ZEAMMB73_Zm00001d006596 – Elongation factor 1-alpha in Zea mays

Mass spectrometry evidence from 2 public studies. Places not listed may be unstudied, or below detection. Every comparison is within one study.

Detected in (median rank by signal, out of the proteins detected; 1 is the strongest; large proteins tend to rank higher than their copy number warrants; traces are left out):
- embryo — no. 53 of 1700 (1 study)
- callus — no. 96 of 1400 (1 study)
- leaf — no. 610 of 1500 (1 study)

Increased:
- leaves of popcorn maize seedlings of the osmotic-sensitive inbred line 1877-3 | PEG osmotic stress vs control in sensitive line | quantified only in Sensitive PEG (n=3)